## Taurochenodeoxycholic acid sulfate

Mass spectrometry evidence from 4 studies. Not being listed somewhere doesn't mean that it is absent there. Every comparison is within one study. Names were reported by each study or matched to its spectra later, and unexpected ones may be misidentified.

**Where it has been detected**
  cecal contents (Mus musculus)	3 studies
  cecal contents (Mus musculus with Clostridioides difficile)	1 study
  cecum (Mus musculus with Escherichia coli)	1 study
  colon mucosa (Mus musculus)	1 study
  stomach contents (Mus musculus)	1 study
  proximal small intestine contents (Mus musculus)	1 study
  mid small intestine contents (Mus musculus)	1 study
  distal small intestine contents (Mus musculus)	1 study
  colon contents (Mus musculus)	1 study

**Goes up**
  luminal contents of the distal small intestine of C57BL/6 mice; amoxicillin vs vehicle: 2.8× (n=6)
  luminal contents of the mid small intestine of C57BL/6 mice; amoxicillin vs vehicle: 3× (n=6)

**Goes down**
  cecal content of cefoperazone-treated adult C57BL/6 mice; 30 h after C. difficile challenge vs before challenge: 5.9× (n=7)